Title: Pgpep1 – Pyroglutamyl-peptidase 1 in Mus musculus

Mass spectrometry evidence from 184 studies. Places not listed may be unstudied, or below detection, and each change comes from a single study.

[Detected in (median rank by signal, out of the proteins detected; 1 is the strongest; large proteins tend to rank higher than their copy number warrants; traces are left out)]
CGR8 cells	#240 of 6000 (1 study)
spinal cord stem cell cultures	#840 of 4900 (1 study)
cancer-associated fibroblasts	#1400 of 5500 (1 study)
C2C12 myotubes	#1400 of 3800 (3 studies, 1000 to 3100)
renal proximal tubule cells	#1000 of 2000 (1 study)
neural stem cells	#1700 of 5200 (2 studies, 1000 to 2400)
C2C12 cells	#1900 of 6100 (2 studies, 1700 to 2100)
pluripotent stem cells	#2100 of 7000 (1 study)
LM3 cells	#2000 of 5800 (1 study)
3T3-L1 adipocytes	#1400 of 3000 (1 study)
pericytes	#1900 of 5000 (1 study)
bEnd.3 cells	#1900 of 5300 (2 studies, 1900 to 2000)
reprogrammed hepatocytes	#1700 of 3800 (1 study)
Hepa 1-6 cells	#2200 of 6100 (2 studies, 800 to 3500)
iKras PDAC cells	#2000 of 5100 (1 study)
small cell lung cancer cells	#2200 of 5700 (1 study)
kidney	#2200 of 5800 (18 studies, middle half 2100 to 2500)
tenocytes	#2400 of 6200 (1 study)
cultured microglia	#2600 of 7000 (1 study)
lens fiber cells	#1500 of 2300 (1 study)
granulosa cells	#1800 of 3200 (1 study)
bone marrow-derived macrophages	#2600 of 6400 (2 studies, 1900 to 3300)
soleus muscle	#2300 of 5000 (3 studies, 2100 to 2500)
cortico-hippocampal neurons	#2000 of 3800 (1 study)
AML12 cells	#2500 of 5800 (2 studies, 2500 to 2600)
spinal cord neural stem cells	#2500 of 5400 (1 study)
calvarial osteoblasts	#2400 of 4800 (1 study)
muscle stem cells	#2900 of 6900 (1 study)
cortical cultures	#2300 of 4200 (1 study)
skin fibroblasts	#2600 of 5400 (1 study)
IMG microglial cells	#3200 of 7700 (2 studies, 2800 to 3500)
embryonic stem cells	#2900 of 6100 (9 studies, middle half 2800 to 3000)
pancreatic islets	#3400 of 8500 (2 studies, 2700 to 4100)
liver	#2800 of 5700 (39 studies, middle half 2400 to 3600)
lung fibroblasts	#3200 of 7100 (1 study)
alveolar macrophages	#2400 of 4000 (1 study)
primary myoblasts	#3000 of 6000 (1 study)
immortalized macrophages	#2700 of 4900 (1 study)
B16 cells	#3000 of 5600 (1 study)
embryonic cerebral cortex	#3200 of 6200 (2 studies, 2200 to 4200)
ovary	#3700 of 7900 (1 study)
hippocampus	#3400 of 6700 (5 studies, 2500 to 4600)
cortical cultures (Mus musculus with Human alphaherpesvirus 1)	#2700 of 4100 (1 study)
kidney tubules	#3300 of 6100 (2 studies, 3000 to 3500)
microglia	#3400 of 6200 (2 studies, 1600 to 5200)
glomerulus	#3700 of 7400 (2 studies, 3100 to 4200)
heart	#3100 of 5200 (8 studies, middle half 2700 to 3300)
cerebellum	#3300 of 5700 (2 studies, 2800 to 3800)
pancreas	#3800 of 7400 (2 studies, 3600 to 4000)
T cells	#3800 of 7400 (1 study)
adipose tissue	#3700 of 6500 (1 study)
CD4+ T cells	#3500 of 5900 (2 studies, 3100 to 3900)
embryonic fibroblasts	#3700 of 6600 (12 studies, middle half 2800 to 4200)
retinal progenitor cells	#3200 of 4700 (1 study)
mIMCD3 cells	#3500 of 5400 (1 study)
ileum	#3800 of 6100 (1 study)
Ba/F3 cells	#3600 of 5700 (1 study)
intestine	#4300 of 7800 (2 studies, 3500 to 5100)
pancreatic cancer cells	#4100 of 7100 (1 study)
cardiomyocytes	#3700 of 5800 (2 studies, 3700 to 3800)
brown adipose tissue	#3900 of 6100 (3 studies, 3000 to 5400)
lung	#4700 of 8800 (4 studies, 4100 to 6400)
spleen	#4700 of 8600 (3 studies, 4600 to 6000)
LLC cells	#3800 of 5500 (1 study)
NIH-3T3 cells	#3900 of 5800 (2 studies, 3200 to 4600)
podocytes	#4400 of 7400 (1 study)
cerebral cortex	#4400 of 7100 (2 studies, 4000 to 4800)
skeletal muscle	#4600 of 7500 (2 studies, 4200 to 5000)
brain	#4600 of 7500 (3 studies, 2000 to 5100)
small intestine	#4500 of 6900 (1 study)
cortex	#4500 of 6700 (1 study)
CD8+ T cells	#4600 of 6900 (4 studies, 4300 to 5200)
lymph node T cells	#4600 of 7000 (1 study)
colon	#5400 of 9400 (2 studies, 4900 to 5800)
embryo head	#4800 of 7400 (1 study)
gonadal white adipocytes	#4800 of 7600 (1 study)
kidney glomerulus	#5500 of 8800 (1 study)
posterior presomitic mesoderm	#5300 of 7800 (1 study)
hepatoma cells	#5600 of 8600 (1 study)
primary neurons	#6200 of 9200 (1 study)

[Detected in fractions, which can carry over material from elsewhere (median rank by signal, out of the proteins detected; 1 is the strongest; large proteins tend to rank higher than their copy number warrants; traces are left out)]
brain endothelial cells, extracellular vesicles	#1400 of 4900 (1 study)
kidney, nuclear extract	#1900 of 7200 (1 study)
bone marrow, cytoplasm	#2000 of 8000 (1 study)

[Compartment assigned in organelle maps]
cytosol	E14TG2a cells
cytoplasm	liver

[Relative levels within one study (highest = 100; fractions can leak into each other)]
BV-2 cells 100, cultured microglia 28, microglia 1
cerebellum 100, hippocampus 91, cerebral cortex 40
kidney 100, heart 38, liver 34, large intestine 22, down to brain 15
fractions of neural stem cells: cytosol 100, whole 54, nucleus 3
fractions of 4T1 cells: large extracellular vesicles 100, small extracellular vesicles 63, blebbisomes 28, 2800 g pellet 23

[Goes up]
TLR9 ligand added vs none, in wild-type B cells stimulated with anti-IgM and anti-CD40 — splenic CD23+ B cells from mice, purified and stimulated in vitro — 1.6x (n=4)
TLR9 ligand added vs none, in Rock1 knockout B cells stimulated with anti-IgM and anti-CD40 — splenic CD23+ B cells from mice, purified and stimulated in vitro — 1.6x (n=4)
anti-CD40 (40 h) vs naive — B cells purified from lymph nodes of adult C57BL/6 mice — quantified only in CD40 (n=3)
anti-CD40 + IL-4 (40 h) vs naive — B cells purified from lymph nodes of adult C57BL/6 mice — quantified only in CD40 + IL-4 (n=3)
anti-IgM + anti-CD40 + IL-4 (40 h) vs naive — B cells purified from lymph nodes of adult C57BL/6 mice — quantified only in IgM + CD40 + IL-4 (n=3)
anti-IgM + IL-4 (40 h) vs naive — B cells purified from lymph nodes of adult C57BL/6 mice — quantified only in IgM + IL-4 (n=3)
quizartinib (24 h) vs untreated — mouse Ba/F3 cells expressing FLT3-ITD with the insertion in the juxtamembrane domain — 1.7x (n=4)
50 nM rapamycin (40 h) vs DMSO in Ctu1 knockout cells — mouse EPP2 pancreatic cancer cells with doxycycline-induced Cas9 — 1.9x (n=5)
day 4 neutrophils vs day 0 progenitors, control cells — neutrophils differentiated from mouse Hoxb8 cells for 4 days vs mouse Hoxb8 cell-derived progenitors, before differentiation — quantified only in d4 control (n=3)
ethanol vs untreated, in Bbs4 knockout cells — mouse kidney medullary (KM) cells — 2.8x (n=3)
postnatal day 1 vs embryonic day 15.5, wild type — whole lenses of postnatal day 1 C57BL/6J mice vs whole lenses of embryonic day 15.5 C57BL/6J mice — 1.4x (n=3)
NPLC0393 vs no NPLC0393, both with CCl4 — liver of male C57BL/6 mice — 2x (n=3)
hepatocyte Tsc1 knockout vs wild type — livers of adult female mice after 24 h fasting — 1.4x (n=4)
450 mOsm/l medium vs 350 mOsm/l control, both at 37 °C — quiescent primary lung fibroblasts from mice, grown to confluence in culture — 1.5x (n=2)
cerulein-induced acute pancreatitis vs sham — pancreas of mice — 1.5x (n=6)

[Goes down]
4 weeks vs 1 week of age — brain of C57BL/6J mice — 1.7x (n=9)
CD3/CD28 activation for 24 h vs non-stimulated, empty vector — primary CD4+ T cells from mice transduced with an empty vector — 1.5x (n=4)
CYLD-deficient vs wild-type, day 3 of reprogramming — mouse embryonic fibroblasts and early iPSC colonies during reprogramming with Yamanaka factors — 1.8x (n=3)
Lonp1 siRNA knockdown (48 h) vs non-targeting siRNA — immortalized mouse embryonic fibroblasts — quantified only in control (n=3)
24 h of epiblast-like cell induction vs untreated — mouse embryonic stem cells (E14TG2a) differentiated towards epiblast-like cells — 1.9x (n=4)
48 h of epiblast-like cell induction vs untreated — mouse embryonic stem cells (E14TG2a) differentiated towards epiblast-like cells — 3.4x (n=4)
72 h of epiblast-like cell induction vs untreated — mouse embryonic stem cells (E14TG2a) differentiated towards epiblast-like cells — 3.2x (n=4)
serum/LIF steady state vs 2iL ground state — mouse E14Tg2a embryonic stem cells — 2.5x (n=3)
2iL to serum/LIF for 3 days vs 2iL — mouse E14Tg2a embryonic stem cells — 2x (n=3)
epiblast-like cells (48 h differentiation) vs naive embryonic stem cells, both wild type — epiblast-like cells differentiated for 48 h from mouse J1 embryonic stem cells vs naive mouse J1 embryonic stem cells cultured in 2i/LIF — 2.3x (n=3)
72 h vs 0 h — mouse embryonic stem cell-derived gastruloids — 1.5x (n=3)
6-AN/Cys@ZIF-8 (24 h) vs untreated — mouse Hepa1-6 hepatoma cells — 2.9x (n=4)
LPS (6 h) vs untreated — immortalized mouse macrophages (wild type) — 11x (n=3)
LPS (24 h) vs untreated — immortalized mouse macrophages (wild type) — 3x (n=3)
LPS (6 h) vs untreated, in MARCKS knockout cells — immortalized mouse macrophages with CRISPR MARCKS knockout — 4.9x (n=3)
LPS (24 h) vs untreated, in MARCKS knockout cells — immortalized mouse macrophages with CRISPR MARCKS knockout — 5.4x (n=3)
unilateral ureteral obstruction vs sham operation — kidney of adult mice — 2.2x (n=5)

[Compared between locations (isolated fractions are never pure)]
kidney vs liver, ZT4 — Mus musculus nuclear extract — 1.8x higher (n=3)
kidney vs liver, ZT7 — Mus musculus nuclear extract — 1.8x higher (n=3)
kidney vs liver, ZT10 — Mus musculus nuclear extract — 1.6x higher (n=3)
lung vs liver, ZT7 — Mus musculus nuclear extract — 5.3x lower (n=3)
lung vs liver, ZT10 — Mus musculus nuclear extract — 7.6x lower (n=3)
nucleus vs whole cell input — mouse neural stem cells — 17x lower (n=4)
nucleus vs cytosol — mouse neural stem cells — 32x lower (n=4)